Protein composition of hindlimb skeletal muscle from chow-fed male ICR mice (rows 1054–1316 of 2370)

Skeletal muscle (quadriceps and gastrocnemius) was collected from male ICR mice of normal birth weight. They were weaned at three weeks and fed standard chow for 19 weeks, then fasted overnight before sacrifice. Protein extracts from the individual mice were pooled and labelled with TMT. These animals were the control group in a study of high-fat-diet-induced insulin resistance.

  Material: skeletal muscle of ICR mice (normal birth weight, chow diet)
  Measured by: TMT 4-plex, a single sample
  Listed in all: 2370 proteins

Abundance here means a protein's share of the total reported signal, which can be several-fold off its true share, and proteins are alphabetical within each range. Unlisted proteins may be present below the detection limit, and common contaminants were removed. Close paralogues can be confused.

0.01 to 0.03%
  Aarsd1 [Q3THG9]
  Acsl3 [Q9CZW4]
  Actr1a [P61164]
  Adi1 [Q99JT9]
  Adipoq [Q60994]
  Adprh [P54923]
  Adprhl1 [Q8BGK2]
  Aldh7a1 [Q9DBF1]
  Aldob [Q91Y97]
  Alpk3 [Q924C5]
  Ank1 [Q02357]
  Anpep [P97449]
  Ap2a1 [P17426]
  Ap2m1 [P84091]
  Atp6v1b2 [P62814]
  Bcat2 [O35855]
  Bgn [P28653]
  Camk2d [Q6PHZ2]
  Cast [P51125]
  Cdc42 [P60766]
  Cdipt [Q8VDP6]
  Cfap157 [Q0VFX2]
  Chmp4b [Q9D8B3]
  Cisd2 [Q9CQB5]
  Cobl [Q5NBX1]
  Copb2 [O55029]
  Cox7a2 [P48771]
  Cpne1 [Q8C166]
  Crk [Q64010]
  Csnk2a1 [Q60737]
  Ctsa [P16675]
  Cul1 [Q9WTX6]
  Czib [Q8BHG2]
  Dctn5 [Q9QZB9]
  Ddx19a [Q61655]
  Dhodh [O35435]
  Dhrs7 [Q9CXR1]
  Dhrs7b [Q99J47]
  Dlg1 [Q811D0]
  Dnajb4 [Q9D832]
  Dst [Q91ZU6]
  Dusp23 [Q6NT99]
  Echdc1 [Q9D9V3]
  Eif2s3y [Q9Z0N2]
  Eif3h [Q91WK2]
  Eif4h [Q9WUK2]
  Endog [O08600]
  Epm2a [Q9WUA5]
  Eps15 [P42567]
  Erp29 [P57759]
  Esyt1 [Q3U7R1]
  Fahd1 [Q8R0F8]
  Fam114a2 [Q8VE88]
  Farsa [Q8C0C7]
  Fkbp4 [P30416]
  Flnb [Q80X90]
  Fmo1 [P50285]
  Fn1 [P11276]
  Fsd2 [Q8BZ52]
  Fus [P56959]
  Gc [P21614]
  Get3 [O54984]
  Glul [P15105]
  Gmfb [Q9CQI3]
  Gnai2 [P08752]
  Gnpda1 [O88958]
  Gpc1 [Q9QZF2]
  Gpx3 [P46412]
  Gpx4 [O70325]
  Gss [P51855]
  Hacd1 [Q9QY80]
  Hdlbp [Q8VDJ3]
  Hmgb1 [P63158]
  Hnrnpa3 [Q8BG05]
  Hook3 [Q8BUK6]
  Hp [Q61646]
  Hspb2 [Q99PR8]
  Hspb8 [Q9JK92]
  Hyou1 [Q9JKR6]
  Iap [P03975]
  Il1rap [Q61730]
  Iqgap1 [Q9JKF1]
  Irgm1 [Q60766]
  Itpa [Q9D892]
  Kgd4 [Q9CQX8]
  Lama4 [P97927]
  Lman2 [Q9DBH5]
  Lpcat3 [Q91V01]
  Lrrc20 [Q8CI70]
  Lsm6 [P62313]
  Mapkapk2 [P49138]
  Mapre2 [Q8R001]
  Mapre3 [Q6PER3]
  Marf1 [Q8BJ34]
  Mcts1 [Q9DB27]
  Mdp1 [Q9D967]
  Mettl21c [Q8BLU2]
  Mob2 [Q8VI63]
  Mpc2 [Q9D023]
  Mrpl28 [Q9D1B9]
  Mrps34 [Q9JIK9]
  Mrps5 [Q99N87]
  Mrps6 [P58064]
  Msi2 [Q920Q6]
  Msra [Q9D6Y7]
  Msrb3 [Q8BU85]
  Mtatp8 [P03930]
  Mtm1 [Q9Z2C5]
  Mvp [Q9EQK5]
  Myl6 [Q60605]
  Mypn [Q5DTJ9]
  Naa50 [Q6PGB6]
  Nae1 [Q8VBW6]
  Nap1l4 [Q78ZA7]
  Napg [Q9CWZ7]
  Naprt [Q8CC86]
  Nceh1 [Q8BLF1]
  Ncln [Q8VCM8]
  Ndufa3 [Q9CQ91]
  Ndufa8 [Q9DCJ5]
  Ndufb3 [Q9CQZ6]
  Nedd4 [P46935]
  Nek9 [Q8K1R7]
  Nmnat3 [Q99JR6]
  Npm1 [Q61937]
  Nqo1 [Q64669]
  Nutf2 [P61971]
  Orm1/Orm2 [Q60590]
  Palld [Q9ET54]
  Parvb [Q9ES46]
  Pdxk [Q8K183]
  Pfdn1 [Q9CWM4]
  Pfdn2 [O70591]
  Pgrmc2 [Q80UU9]
  Picalm [Q7M6Y3]
  Pithd1 [Q8BWR2]
  Pitpnb [P53811]
  Podxl [Q9R0M4]
  Por [P37040]
  Ppp3cb [P48453]
  Prmt1 [Q9JIF0]
  Prmt5 [Q8CIG8]
  Prrc1 [Q3UPH1]
  Psmd8 [Q9CX56]
  Ptrh2 [Q8R2Y8]
  UPF0598 protein C8orf82 homolog (Q8VE95)
  UPF0729 protein C18orf32 homolog (Q91WE4)
  Rab35 [Q6PHN9]
  Ranbp1 [P34022]
  Rpl15 [Q9CZM2]
  Rpl19 [P84099]
  Rpl22 [P67984]
  Rpl29 [P47915]
  Rpl31 [P62900]
  Rps10 [P63325]
  Rps20 [P60867]
  Rps24 [P62849]
  Rraga/Rragb [Q80X95]
  Rrbp1 [Q99PL5]
  S100a13 [P97352]
  Sec31b [Q3TZ89]
  Sec61a2/Sec61a1 [Q9JLR1]
  Serpind1 [P49182]
  Serpinf1 [P97298]
  Sgcb [P82349]
  Sh3glb1 [Q9JK48]
  Sh3kbp1 [Q8R550]
  Slc12a2 [P55012]
  Slc25a5 [P51881]
  Smc1a [Q9CU62]
  Smtnl1 [Q99LM3]
  Snrpb/Snrpn [P27048]
  Snx2 [Q9CWK8]
  Spg7 [Q3ULF4]
  Sra1 [Q80VJ2]
  Srp68 [Q8BMA6]
  Srpra [Q9DBG7]
  Srsf1 [Q6PDM2]
  St13 [Q99L47]
  Strn3 [Q9ERG2]
  Sumo2/Sumo3 [P61957]
  Sync [Q9EPM5]
  Tagln2 [Q9WVA4]
  Tardbp [Q921F2]
  Tbcb [Q9D1E6]
  Tbcd [Q8BYA0]
  Tcp1 [P11983]
  Tgfbi [P82198]
  Tmed4 [Q8R1V4]
  Tmem126a [Q9D8Y1]
  Tmx2 [Q9D710]
  Tnnc1 [P19123]
  Tns3 [Q5SSZ5]
  Tom1l2 [Q5SRX1]
  Trappc3 [O55013]
  Txlnb [Q8VBT1]
  Ube2d1 [P61080]
  Ube2f [Q9CY34]
  Ube2i [P63280]
  Ube3a [O08759]
  Ucp3 [P56501]
  Usp4 [P35123]
  Usp47 [Q8BY87]
  Vamp3 [P63024]
  Vps35 [Q9EQH3]
  Vta1 [Q9CR26]
  Xpnpep1 [Q6P1B1]
  Zmpste24 [Q80W54]

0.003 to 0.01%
  Acsf3 [Q3URE1]
  Akr1e2 [Q9DCT1]
  Apip [Q9WVQ5]
  Azgp1 [Q64726]
  Bcl2l13 [P59017]
  Bpnt1 [Q9Z0S1]
  Cacng6 [Q8VHW3]
  Cacybp [Q9CXW3]
  Cdk5 [P49615]
  Col6a6 [Q8C6K9]
  Cops4 [O88544]
  Cotl1 [Q9CQI6]
  Ctbp1/Ctbp2 [O88712]
  Ctsz [Q9WUU7]
  Dhrs11 [Q3U0B3]
  Dnajc11 [Q5U458]
  Dnm2/Dnm3 [P39054]
  Eif4e [P63073]
  Emc1 [Q8C7X2]
  Erap1 [Q9EQH2]
  Fis1 [Q9CQ92]
  Flad1 [Q8R123]
  Fn3k [Q9ER35]
  Fubp1 [Q91WJ8]
  Gnaq [P21279]
  Hsph1 [Q61699]
  Lcp1 [Q61233]
  Lpl [P11152]
  Micu1 [Q8VCX5]
  Mri1 [Q9CQT1]
  Naaa [Q9D7V9]
  Ndufs5 [Q99LY9]
  Nos1 [Q9Z0J4]
  Nudt3 [Q9JI46]
  Plg [P20918]
  Poglut1 [Q8BYB9]
  Ppm1f [Q8CGA0]
  Prkcq [Q02111]
  Prkcsh [O08795]
  Prpf40a [Q9R1C7]
  Prph [P15331]
  Rap1a [P62835]
  Rasa4 [Q6PFQ7]
  Rbm10/Rbm5 [Q99KG3]
  Rbmxl1/Rbmx [Q91VM5]
  Septin11/Septin6 [Q8C1B7]
  Slc44a2 [Q8BY89]
  Sorbs2 [Q3UTJ2]
  Stt3b [Q3TDQ1]
  Synpo [Q8CC35]
  Tapt1 [Q4VBD2]
  Timm50 [Q9D880]
  Tst [P52196]
  Ube2k [P61087]
  Vps29 [Q9QZ88]